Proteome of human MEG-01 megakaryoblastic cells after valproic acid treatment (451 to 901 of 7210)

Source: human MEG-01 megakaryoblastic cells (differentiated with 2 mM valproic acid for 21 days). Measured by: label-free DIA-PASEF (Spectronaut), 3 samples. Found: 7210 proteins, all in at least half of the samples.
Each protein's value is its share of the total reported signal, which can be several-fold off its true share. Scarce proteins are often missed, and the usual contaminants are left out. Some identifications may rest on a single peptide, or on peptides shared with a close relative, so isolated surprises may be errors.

Gene	Protein name	Share (%)
CAVIN2	Caveolae-associated protein 2	0.043
MGST2	Microsomal glutathione S-transferase 2	0.043
SERPINB1	Leukocyte elastase inhibitor	0.043
PRKCB	Protein kinase C beta type	0.043
PSMA5	Proteasome subunit alpha type-5	0.043
PLEC	Plectin	0.043
CTSA	Lysosomal protective protein	0.043
LETM1	Mitochondrial proton/calcium exchanger protein	0.043
RNH1	Ribonuclease inhibitor	0.043
H2AZ1/H2AZ2	Histone H2A.Z	0.043
NDUFA8	NADH dehydrogenase [ubiquinone] 1 alpha subcomplex subunit 8	0.043
UQCRC1	Cytochrome b-c1 complex subunit 1, mitochondrial	0.043
CHCHD3	MICOS complex subunit MIC19	0.043
ARL8A	ADP-ribosylation factor-like protein 8A	0.042
CD55	Complement decay-accelerating factor	0.042
SERINC1	Serine incorporator 1	0.042
PSMA4	Proteasome subunit alpha type-4	0.042
H1-0	Histone H1.0	0.042
EIF5A	Eukaryotic translation initiation factor 5A-1	0.042
ZNF706	Zinc finger protein 706	0.042
RPL13	Large ribosomal subunit protein eL13	0.042
EIF6	Eukaryotic translation initiation factor 6	0.042
HMGA1	High mobility group protein HMG-I/HMG-Y	0.042
RDH13	Retinol dehydrogenase 13	0.042
ACTA1	Actin, alpha skeletal muscle	0.042
GATD3	Glutamine amidotransferase-like class 1 domain-containing protein 3, mitochondrial	0.041
TGM2	Protein-glutamine gamma-glutamyltransferase 2	0.041
SRSF3	Serine/arginine-rich splicing factor 3	0.041
ATP5MG	ATP synthase F(0) complex subunit g, mitochondrial	0.041
NNMT	Nicotinamide N-methyltransferase	0.041
UBE2V2	Ubiquitin-conjugating enzyme E2 variant 2	0.041
CYC1	Cytochrome c1, heme protein, mitochondrial	0.041
SYNCRIP	Heterogeneous nuclear ribonucleoprotein Q	0.041
BLVRB	Flavin reductase (NADPH)	0.041
MRTO4	mRNA turnover protein 4 homolog	0.04
LMNB2	Lamin-B2	0.04
PARP1	Poly [ADP-ribose] polymerase 1	0.04
STMN1	Stathmin	0.04
DHCR24	Delta(24)-sterol reductase	0.04
SUMO3	Small ubiquitin-related modifier 3	0.04
EIF1AX	Eukaryotic translation initiation factor 1A, X-chromosomal	0.04
IQGAP1	Ras GTPase-activating-like protein IQGAP1	0.04
RPS27L	Ribosomal protein eS27-like	0.04
PEPD	Xaa-Pro dipeptidase	0.04
RPL13A	Large ribosomal subunit protein uL13	0.04
ACO2	Aconitate hydratase, mitochondrial	0.04
SERBP1	SERPINE1 mRNA-binding protein 1	0.04
PSMD11	26S proteasome non-ATPase regulatory subunit 11	0.039
AK3	GTP:AMP phosphotransferase AK3, mitochondrial	0.039
CSTB	Cystatin-B	0.039
GARS1	Glycine--tRNA ligase	0.039
FUCA1	Tissue alpha-L-fucosidase	0.039
FLOT1	Flotillin-1	0.039
RHAG	Ammonium transporter Rh type A	0.039
SERPINB9	Serpin B9	0.039
UROD	Uroporphyrinogen decarboxylase	0.039
MTHFD1	C-1-tetrahydrofolate synthase, cytoplasmic	0.039
CYRIB	CYFIP-related Rac1 interactor B	0.039
VARS1	Valine--tRNA ligase	0.039
LARS1	Leucine--tRNA ligase, cytoplasmic	0.038
HLA-DRB1	HLA class II histocompatibility antigen, DRB1 beta chain	0.038
OPA1	Dynamin-like GTPase OPA1, mitochondrial	0.038
HSPB1	Heat shock protein beta-1	0.038
RAC2	Ras-related C3 botulinum toxin substrate 2	0.038
ACP1	Low molecular weight phosphotyrosine protein phosphatase	0.038
NEB	Nebulin	0.038
WARS1	Tryptophan--tRNA ligase, cytoplasmic	0.038
GLUD1	Glutamate dehydrogenase 1, mitochondrial	0.038
DNAJB1	DnaJ homolog subfamily B member 1	0.038
TIMM44	Mitochondrial import inner membrane translocase subunit TIM44	0.038
CORO1C	Coronin-1C	0.038
PRPF8	Pre-mRNA-processing-splicing factor 8	0.038
ATP1B3	Sodium/potassium-transporting ATPase subunit beta-3	0.038
TMEM9B	Transmembrane protein 9B	0.038
HDAC1	Histone deacetylase 1	0.038
NANS	N-acetylneuraminate-9-phosphate synthase	0.037
RTN1	Reticulon-1	0.037
HMGN3	High mobility group nucleosome-binding domain-containing protein 3	0.037
SRSF11	Serine/arginine-rich splicing factor 11	0.037
ELAVL1	ELAV-like protein 1	0.037
NDUFV2	NADH dehydrogenase [ubiquinone] flavoprotein 2, mitochondrial	0.037
PTDSS1	Phosphatidylserine synthase 1	0.037
CCT4	T-complex protein 1 subunit delta	0.037
BRIX1	Ribosome biogenesis protein BRX1 homolog	0.037
TUFT1	Tuftelin	0.037
CNIH4	Protein cornichon homolog 4	0.037
FUBP1	Far upstream element-binding protein 1	0.037
ANP32B	Acidic leucine-rich nuclear phosphoprotein 32 family member B	0.037
NAPA	Alpha-soluble NSF attachment protein	0.037
MAOA	Amine oxidase [flavin-containing] A	0.037
NDUFS2	NADH dehydrogenase [ubiquinone] iron-sulfur protein 2, mitochondrial	0.037
ADRM1	Proteasomal ubiquitin receptor ADRM1	0.037
MRPS17	Small ribosomal subunit protein uS17m	0.037
CLTA	Clathrin light chain A	0.037
GAR1	H/ACA ribonucleoprotein complex subunit 1	0.037
RCC1	Regulator of chromosome condensation	0.037
MT-CO2	Cytochrome c oxidase subunit 2	0.037
ME2	NAD-dependent malic enzyme, mitochondrial	0.036
MOGS	Mannosyl-oligosaccharide glucosidase	0.036
SSR4	Translocon-associated protein subunit delta	0.036
EIF3B	Eukaryotic translation initiation factor 3 subunit B	0.036
GRPEL1	GrpE protein homolog 1, mitochondrial	0.036
PSMD6	26S proteasome non-ATPase regulatory subunit 6	0.036
HKDC1	Hexokinase HKDC1	0.036
RPL34	Large ribosomal subunit protein eL34	0.036
SLC3A2	Amino acid transporter heavy chain SLC3A2	0.036
CCT5	T-complex protein 1 subunit epsilon	0.036
FKBP1A	Peptidyl-prolyl cis-trans isomerase FKBP1A	0.036
DKC1	H/ACA ribonucleoprotein complex subunit DKC1	0.036
COX7A2	Cytochrome c oxidase subunit 7A2, mitochondrial	0.035
API5	Apoptosis inhibitor 5	0.035
GGH	Gamma-glutamyl hydrolase	0.035
PSMC3	26S proteasome regulatory subunit 6A	0.035
NOP56	Nucleolar protein 56	0.035
LMAN1	Protein ERGIC-53	0.035
PSMD3	26S proteasome non-ATPase regulatory subunit 3	0.035
HTRA2	Serine protease HTRA2, mitochondrial	0.035
HPSE	Heparanase	0.035
SEPTIN11	Septin-11	0.035
ACTR2	Actin-related protein 2	0.035
DYNLL1	Dynein light chain 1, cytoplasmic	0.035
SPTAN1	Spectrin alpha chain, non-erythrocytic 1	0.035
ARRB1	Beta-arrestin-1	0.035
CYB5R1	NADH-cytochrome b5 reductase 1	0.034
SARNP	SAP domain-containing ribonucleoprotein	0.034
MCTS1	Malignant T-cell-amplified sequence 1	0.034
SLC2A3	Solute carrier family 2, facilitated glucose transporter member 3	0.034
GMFG	Glia maturation factor gamma	0.034
SNRPG	Small nuclear ribonucleoprotein G	0.034
HNRNPH3	Heterogeneous nuclear ribonucleoprotein H3	0.034
MYBBP1A	Myb-binding protein 1A	0.034
SLC25A24	Mitochondrial adenyl nucleotide antiporter SLC25A24	0.034
GTPBP4	GTP-binding protein 4	0.034
PROCR	Endothelial protein C receptor	0.034
PSIP1	PC4 and SFRS1-interacting protein	0.034
NDUFA11	NADH dehydrogenase [ubiquinone] 1 alpha subcomplex subunit 11	0.034
ESD	S-formylglutathione hydrolase	0.034
GLB1	Beta-galactosidase	0.034
NUDC	Nuclear migration protein nudC	0.033
ASMTL	Probable bifunctional dTTP/UTP pyrophosphatase/methyltransferase protein	0.033
DDX3X	ATP-dependent RNA helicase DDX3X	0.033
FABP5	Fatty acid-binding protein 5	0.033
COPB2	Coatomer subunit beta'	0.033
RUVBL2	RuvB-like 2	0.033
VAT1	Synaptic vesicle membrane protein VAT-1 homolog	0.033
GNB1	Guanine nucleotide-binding protein G(I)/G(S)/G(T) subunit beta-1	0.033
PLXNB2	Plexin-B2	0.033
FARSB	Phenylalanine--tRNA ligase beta subunit	0.033
MYL6B	Myosin light chain 6B	0.033
COPA	Coatomer subunit alpha	0.033
CD44	CD44 antigen	0.033
ATP6V1B2	V-type proton ATPase subunit B, brain isoform	0.033
SEPTIN7	Septin-7	0.033
ALDH18A1	Delta-1-pyrroline-5-carboxylate synthase	0.033
ALYREF	THO complex subunit 4	0.033
RPL35	Large ribosomal subunit protein uL29	0.033
DUSP4	Dual specificity protein phosphatase 4	0.033
TTLL12	Tubulin--tyrosine ligase-like protein 12	0.032
ACSM3	Acyl-coenzyme A synthetase ACSM3, mitochondrial	0.032
FUBP3	Far upstream element-binding protein 3	0.032
NDUFB11	NADH dehydrogenase [ubiquinone] 1 beta subcomplex subunit 11, mitochondrial	0.032
PPA1	Inorganic pyrophosphatase	0.032
CDC37	Hsp90 co-chaperone Cdc37	0.032
F11R	Junctional adhesion molecule A	0.032
S100A11	Protein S100-A11	0.032
SRP14	Signal recognition particle 14 kDa protein	0.032
STAT3	Signal transducer and activator of transcription 3	0.032
RHOA	Transforming protein RhoA	0.032
SND1	Staphylococcal nuclease domain-containing protein 1	0.032
PRKACA	cAMP-dependent protein kinase catalytic subunit alpha	0.032
EIF4B	Eukaryotic translation initiation factor 4B	0.032
TFAM	Transcription factor A, mitochondrial	0.031
SARS1	Serine--tRNA ligase, cytoplasmic	0.031
VCL	Vinculin	0.031
PSMD1	26S proteasome non-ATPase regulatory subunit 1	0.031
TMEM43	Transmembrane protein 43	0.031
PTBP3	Polypyrimidine tract-binding protein 3	0.031
NNT	NAD(P) transhydrogenase, mitochondrial	0.031
PRMT1	Protein arginine N-methyltransferase 1	0.031
CAPN1	Calpain-1 catalytic subunit	0.031
OXCT1	Succinyl-CoA:3-ketoacid coenzyme A transferase 1, mitochondrial	0.031
PSMB1	Proteasome subunit beta type-1	0.031
IFI16	Gamma-interferon-inducible protein 16	0.031
PSPC1	Paraspeckle component 1	0.031
PPA2	Inorganic pyrophosphatase 2, mitochondrial	0.031
ATP5PD	ATP synthase peripheral stalk subunit d, mitochondrial	0.031
IARS1	Isoleucine--tRNA ligase, cytoplasmic	0.031
NOP58	Nucleolar protein 58	0.031
DPP7	Dipeptidyl peptidase 2	0.031
NDUFA13	NADH dehydrogenase [ubiquinone] 1 alpha subcomplex subunit 13	0.031
FARSA	Phenylalanine--tRNA ligase alpha subunit	0.031
UCHL1	Ubiquitin carboxyl-terminal hydrolase isozyme L1	0.031
RTCB	RNA-splicing ligase RtcB homolog	0.031
RHOG	Rho-related GTP-binding protein RhoG	0.031
GNA13	Guanine nucleotide-binding protein subunit alpha-13	0.03
VTN	Vitronectin	0.03
RALB	Ras-related protein Ral-B	0.03
EIF2S1	Eukaryotic translation initiation factor 2 subunit 1	0.03
MYADM	Myeloid-associated differentiation marker	0.03
PLPBP	Pyridoxal phosphate homeostasis protein	0.03
DDB1	DNA damage-binding protein 1	0.03
SACM1L	Phosphatidylinositol-3-phosphatase SAC1	0.03
CELF2	CUGBP Elav-like family member 2	0.03
EPRS1	Bifunctional glutamate/proline--tRNA ligase	0.03
TUBA3E	Tubulin alpha-3E chain	0.03
COX6B1	Cytochrome c oxidase subunit 6B1	0.03
QDPR	Dihydropteridine reductase	0.03
ANXA4	Annexin A4	0.03
ITPR1	Inositol 1,4,5-trisphosphate-gated calcium channel ITPR1	0.03
EFTUD2	116 kDa U5 small nuclear ribonucleoprotein component	0.03
TXNL1	Thioredoxin-like protein 1	0.03
DLAT	Dihydrolipoyllysine-residue acetyltransferase component of pyruvate dehydrogenase complex, mitochondrial	0.03
HEXB	Beta-hexosaminidase subunit beta	0.029
AK4	Adenylate kinase 4, mitochondrial	0.029
DNM1L	Dynamin-1-like protein	0.029
PRKAR1A	cAMP-dependent protein kinase type I-alpha regulatory subunit	0.029
IARS2	Isoleucine--tRNA ligase, mitochondrial	0.029
RPS15	Small ribosomal subunit protein uS19	0.029
NDUFA9	NADH dehydrogenase [ubiquinone] 1 alpha subcomplex subunit 9, mitochondrial	0.029
DYNC1H1	Cytoplasmic dynein 1 heavy chain 1	0.029
BASP1	Brain acid soluble protein 1	0.029
APOBR	Apolipoprotein B receptor	0.029
HSPH1	Heat shock protein 105 kDa	0.029
SAMM50	Sorting and assembly machinery component 50 homolog	0.029
PSMC6	26S proteasome regulatory subunit 10B	0.029
PCMT1	Protein-L-isoaspartate(D-aspartate) O-methyltransferase	0.029
MIEN1	Migration and invasion enhancer 1	0.029
FUS	RNA-binding protein FUS	0.029
MGST3	Glutathione S-transferase 3, mitochondrial	0.029
GRB2	Growth factor receptor-bound protein 2	0.029
PRXL2A	Peroxiredoxin-like 2A	0.029
RPL38	Large ribosomal subunit protein eL38	0.029
IDH1	Isocitrate dehydrogenase [NADP] cytoplasmic	0.029
CTSH	Pro-cathepsin H	0.028
YARS1	Tyrosine--tRNA ligase, cytoplasmic	0.028
PSMA3	Proteasome subunit alpha type-3	0.028
NDUFS3	NADH dehydrogenase [ubiquinone] iron-sulfur protein 3, mitochondrial	0.028
PRPF19	Pre-mRNA-processing factor 19	0.028
SF3B1	Splicing factor 3B subunit 1	0.028
NAMPT	Nicotinamide phosphoribosyltransferase	0.028
APEX1	DNA repair nuclease/redox regulator APEX1	0.028
PSMC1	26S proteasome regulatory subunit 4	0.028
TPP2	Tripeptidyl-peptidase 2	0.028
ATP2A2	Sarcoplasmic/endoplasmic reticulum calcium ATPase 2	0.028
STT3A	Dolichyl-diphosphooligosaccharide--protein glycosyltransferase subunit STT3A	0.028
RPS6	Small ribosomal subunit protein eS6	0.028
CMPK1	UMP-CMP kinase	0.028
COTL1	Coactosin-like protein	0.028
CTSC	Dipeptidyl peptidase 1	0.028
PML	Protein PML	0.028
EIF3J	Eukaryotic translation initiation factor 3 subunit J	0.028
MTCH2	Mitochondrial carrier homolog 2	0.028
MTCL2	Microtubule cross-linking factor 2	0.028
TIMM50	Mitochondrial import inner membrane translocase subunit TIM50	0.028
DARS1	Aspartate--tRNA ligase, cytoplasmic	0.028
MAT2A	S-adenosylmethionine synthase isoform type-2	0.028
TOP1	DNA topoisomerase 1	0.027
SEPTIN2	Septin-2	0.027
PTPN1	Tyrosine-protein phosphatase non-receptor type 1	0.027
RPL32	Large ribosomal subunit protein eL32	0.027
CAND1	Cullin-associated NEDD8-dissociated protein 1	0.027
AP2B1	AP-2 complex subunit beta	0.027
ETF1	Eukaryotic peptide chain release factor subunit 1	0.027
ERGIC1	Endoplasmic reticulum-Golgi intermediate compartment protein 1	0.027
PICALM	Phosphatidylinositol-binding clathrin assembly protein	0.027
GOT1	Aspartate aminotransferase, cytoplasmic	0.027
MPC2	Mitochondrial pyruvate carrier 2	0.027
UBXN1	UBX domain-containing protein 1	0.027
NUP93	Nuclear pore complex protein Nup93	0.027
CDC42	Cell division control protein 42 homolog	0.027
HSD17B4	Peroxisomal multifunctional enzyme type 2	0.027
RPS23	Small ribosomal subunit protein uS12	0.027
CCDC6	Coiled-coil domain-containing protein 6	0.027
EHD3	EH domain-containing protein 3	0.027
CCAR2	Cell cycle and apoptosis regulator protein 2	0.027
IGF2BP1	Insulin-like growth factor 2 mRNA-binding protein 1	0.027
CDKN2A	Tumor suppressor ARF	0.027
VAPA	Vesicle-associated membrane protein-associated protein A	0.027
ITGA5	Integrin alpha-5	0.027
RPL21	Large ribosomal subunit protein eL21	0.027
BBS1	BBSome complex member BBS1	0.027
NOP2	28S rRNA (cytosine(4447)-C(5))-methyltransferase	0.027
EIF3A	Eukaryotic translation initiation factor 3 subunit A	0.027
TAP2	Antigen peptide transporter 2	0.027
SF3B3	Splicing factor 3B subunit 3	0.026
TMED10	Transmembrane emp24 domain-containing protein 10	0.026
SRSF10	Serine/arginine-rich splicing factor 10	0.026
AHNAK	Neuroblast differentiation-associated protein AHNAK	0.026
UBA1	Ubiquitin-like modifier-activating enzyme 1	0.026
HARS1	Histidine--tRNA ligase, cytoplasmic	0.026
PSMD2	26S proteasome non-ATPase regulatory subunit 2	0.026
ANXA3	Annexin A3	0.026
PELP1	Proline-, glutamic acid- and leucine-rich protein 1	0.026
SNRNP200	U5 small nuclear ribonucleoprotein 200 kDa helicase	0.026
TAPBP	Tapasin	0.026
DMTN	Dematin	0.026
PGAM5	Serine/threonine-protein phosphatase PGAM5, mitochondrial	0.026
MYH11	Myosin-11	0.026
MAT2B	Methionine adenosyltransferase 2 subunit beta	0.026
RPL36A	Large ribosomal subunit protein eL42	0.026
SLC1A5	Neutral amino acid transporter B(0)	0.026
TMED9	Transmembrane emp24 domain-containing protein 9	0.026
GSTM3	Glutathione S-transferase Mu 3	0.026
RPL18	Large ribosomal subunit protein eL18	0.026
PURA	Transcriptional activator protein Pur-alpha	0.026
GART	Trifunctional purine biosynthetic protein adenosine-3	0.026
TRAP1	Heat shock protein 75 kDa, mitochondrial	0.026
ARHGAP4	Rho GTPase-activating protein 4	0.026
PRDX2	Peroxiredoxin-2	0.026
ZNF462	Zinc finger protein 462	0.026
SQLE	Squalene monooxygenase	0.026
MBOAT7	Membrane-bound acylglycerophosphatidylinositol O-acyltransferase MBOAT7	0.026
YWHAH	14-3-3 protein eta	0.026
SLIRP	SRA stem-loop-interacting RNA-binding protein, mitochondrial	0.026
PPT1	Palmitoyl-protein thioesterase 1	0.026
COX5B	Cytochrome c oxidase subunit 5B, mitochondrial	0.026
INPP5D	Phosphatidylinositol 3,4,5-trisphosphate 5-phosphatase 1	0.025
ATP5MK	ATP synthase F(0) complex subunit k, mitochondrial	0.025
SYPL1	Synaptophysin-like protein 1	0.025
QPRT	Nicotinate-nucleotide pyrophosphorylase [carboxylating]	0.025
VAPB	Vesicle-associated membrane protein-associated protein B/C	0.025
ATP6V1G1	V-type proton ATPase subunit G 1	0.025
LUC7L2	Putative RNA-binding protein Luc7-like 2	0.025
NDUFS5	NADH dehydrogenase [ubiquinone] iron-sulfur protein 5	0.025
EIF4E	Eukaryotic translation initiation factor 4E	0.025
SF3A1	Splicing factor 3A subunit 1	0.025
HBG2	Hemoglobin subunit gamma-2	0.025
ATIC	Bifunctional purine biosynthesis protein ATIC	0.025
PLD3	5'-3' exonuclease PLD3	0.025
EPDR1	Mammalian ependymin-related protein 1	0.025
MAD2L1	Mitotic spindle assembly checkpoint protein MAD2A	0.025
GAPDHS	Glyceraldehyde-3-phosphate dehydrogenase, testis-specific	0.025
RO60	RNA-binding protein RO60	0.025
ARPC3	Actin-related protein 2/3 complex subunit 3	0.025
PRDX4	Peroxiredoxin-4	0.025
SRM	Spermidine synthase	0.025
S100A6	Protein S100-A6	0.025
ATP6V1A	V-type proton ATPase catalytic subunit A	0.025
NSUN2	RNA cytosine C(5)-methyltransferase NSUN2	0.025
BCAP31	B-cell receptor-associated protein 31	0.025
LCP2	Lymphocyte cytosolic protein 2	0.025
PSMB9	Proteasome subunit beta type-9	0.025
PPME1	Protein phosphatase methylesterase 1	0.025
TRA2B	Transformer-2 protein homolog beta	0.025
CYB5B	Cytochrome b5 type B	0.025
SLC25A6	ADP/ATP translocase 3	0.024
NAGA	Alpha-N-acetylgalactosaminidase	0.024
RAC1	Ras-related C3 botulinum toxin substrate 1	0.024
CYFIP1	Cytoplasmic FMR1-interacting protein 1	0.024
ABCF1	ATP-binding cassette sub-family F member 1	0.024
GSR	Glutathione reductase, mitochondrial	0.024
RSU1	Ras suppressor protein 1	0.024
TECR	Very-long-chain enoyl-CoA reductase	0.024
CEPT1	Choline/ethanolaminephosphotransferase 1	0.024
RARS1	Arginine--tRNA ligase, cytoplasmic	0.024
MAP4K4	Mitogen-activated protein kinase kinase kinase kinase 4	0.024
AKR1B1	Aldo-keto reductase family 1 member B1	0.024
MAP4	Microtubule-associated protein 4	0.024
MCCC2	Methylcrotonoyl-CoA carboxylase beta chain, mitochondrial	0.024
PFKM	ATP-dependent 6-phosphofructokinase, muscle type	0.024
YBX3	Y-box-binding protein 3	0.024
HBA1	Hemoglobin subunit alpha	0.024
DDT	D-dopachrome decarboxylase	0.024
PAICS	Bifunctional phosphoribosylaminoimidazole carboxylase/phosphoribosylaminoimidazole succinocarboxamide synthetase	0.024
MPP1	55 kDa erythrocyte membrane protein	0.024
U2SURP	U2 snRNP-associated SURP motif-containing protein	0.024
APOE	Apolipoprotein E	0.024
DDX6	Probable ATP-dependent RNA helicase DDX6	0.023
GPS1	COP9 signalosome complex subunit 1	0.023
TUBB3	Tubulin beta-3 chain	0.023
NPC2	NPC intracellular cholesterol transporter 2	0.023
KHDRBS1	KH domain-containing, RNA-binding, signal transduction-associated protein 1	0.023
BCLAF1	Bcl-2-associated transcription factor 1	0.023
AP2M1	AP-2 complex subunit mu	0.023
MYL6	Myosin light polypeptide 6	0.023
CTNND1	Catenin delta-1	0.023
DCTN2	Dynactin subunit 2	0.023
PSMC4	26S proteasome regulatory subunit 6B	0.023
ACP2	Lysosomal acid phosphatase	0.023
FECH	Ferrochelatase, mitochondrial	0.023
VPS41	Vacuolar protein sorting-associated protein 41 homolog	0.023
NSF	Vesicle-fusing ATPase	0.023
ALDH9A1	4-trimethylaminobutyraldehyde dehydrogenase	0.023
PYCR1	Pyrroline-5-carboxylate reductase 1, mitochondrial	0.023
EIF2S3	Eukaryotic translation initiation factor 2 subunit 3	0.023
RANBP2	E3 SUMO-protein ligase RanBP2	0.023
KARS1	Lysine--tRNA ligase	0.023
PUF60	Poly(U)-binding-splicing factor PUF60	0.023
TSN	Translin	0.023
OTUB1	Ubiquitin thioesterase OTUB1	0.023
ERH	Enhancer of rudimentary homolog	0.023
STX7	Syntaxin-7	0.023
MAPRE1	Microtubule-associated protein RP/EB family member 1	0.022
TUBB6	Tubulin beta-6 chain	0.022
ELOB	Elongin-B	0.022
NDUFS1	NADH-ubiquinone oxidoreductase 75 kDa subunit, mitochondrial	0.022
PGRMC1	Membrane-associated progesterone receptor component 1	0.022
ISYNA1	Inositol-3-phosphate synthase 1	0.022
CBR3	Carbonyl reductase [NADPH] 3	0.022
TARDBP	TAR DNA-binding protein 43	0.022
RPL10A	Large ribosomal subunit protein uL1	0.022
TPD52L2	Tumor protein D54	0.022
SURF4	Surfeit locus protein 4	0.022
VPS4B	Vacuolar protein sorting-associated protein 4B	0.022
MAN2B1	Lysosomal alpha-mannosidase	0.022
CPVL	Probable serine carboxypeptidase CPVL	0.022
HCLS1	Hematopoietic lineage cell-specific protein	0.022
FUCA2	Plasma alpha-L-fucosidase	0.022
CSNK2A1	Casein kinase II subunit alpha	0.022
MAP7D1	MAP7 domain-containing protein 1	0.022
PDCD5	Programmed cell death protein 5	0.022
MRPS27	Small ribosomal subunit protein mS27	0.022
CUTA	Protein CutA	0.022
FASN	Fatty acid synthase	0.022
RAB6A	Ras-related protein Rab-6A	0.022
USO1	General vesicular transport factor p115	0.022
DDX3Y	ATP-dependent RNA helicase DDX3Y	0.022
TXNDC17	Thioredoxin domain-containing protein 17	0.022
FKBP10	Peptidyl-prolyl cis-trans isomerase FKBP10	0.022
ACO1	Cytoplasmic aconitate hydratase	0.022
PITRM1	Presequence protease, mitochondrial	0.022
DUT	Deoxyuridine 5'-triphosphate nucleotidohydrolase, mitochondrial	0.022
ZNF324/ZNF324B	Zinc finger protein 324A	0.022
TOR1AIP1	Torsin-1A-interacting protein 1	0.021
REXO2	Oligoribonuclease, mitochondrial	0.021
NDUFAB1	Acyl carrier protein, mitochondrial	0.021
DDX17	Probable ATP-dependent RNA helicase DDX17	0.021
NOP10	H/ACA ribonucleoprotein complex subunit 3	0.021
ACSL3	Fatty acid CoA ligase Acsl3	0.021
NDUFA10	NADH dehydrogenase [ubiquinone] 1 alpha subcomplex subunit 10, mitochondrial	0.021
COPB1	Coatomer subunit beta	0.021
ADAM10	Disintegrin and metalloproteinase domain-containing protein 10	0.021
DRG1	Developmentally-regulated GTP-binding protein 1	0.021
PSMB4	Proteasome subunit beta type-4	0.021
UGP2	UTP--glucose-1-phosphate uridylyltransferase	0.021
LSM4	U6 snRNA-associated Sm-like protein LSm4	0.021
CAPZA2	F-actin-capping protein subunit alpha-2	0.021
IBTK	Inhibitor of Bruton tyrosine kinase	0.021
PGRMC2	Membrane-associated progesterone receptor component 2	0.021
PAFAH1B1	Platelet-activating factor acetylhydrolase IB subunit beta	0.021
NDUFB10	NADH dehydrogenase [ubiquinone] 1 beta subcomplex subunit 10	0.021
SCP2	Sterol carrier protein 2	0.021
RPS27	Small ribosomal subunit protein eS27	0.021
MAP1S	Microtubule-associated protein 1S	0.021
HLA-B	HLA class I histocompatibility antigen, B alpha chain	0.021
MTDH	Protein LYRIC	0.021
CBR1	Carbonyl reductase [NADPH] 1	0.021
ANXA7	Annexin A7	0.021
RPL19	Large ribosomal subunit protein eL19	0.021
ME1	NADP-dependent malic enzyme	0.021
PRKAA1	5'-AMP-activated protein kinase catalytic subunit alpha-1	0.021